Title: Cell division cycle associated 8 (CDCA8), Chlorocebus sabaeus

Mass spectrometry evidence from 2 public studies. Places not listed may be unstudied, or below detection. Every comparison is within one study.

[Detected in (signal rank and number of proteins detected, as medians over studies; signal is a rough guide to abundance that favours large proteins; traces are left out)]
  COS-7 cells — no. 1100 of 7900 (1 study)
  Vero E6 cells — no. 3600 of 6100 (1 study)
  Vero E6 cells (Chlorocebus sabaeus with Severe acute respiratory syndrome coronavirus 2) — no. 4100 of 6100 (1 study)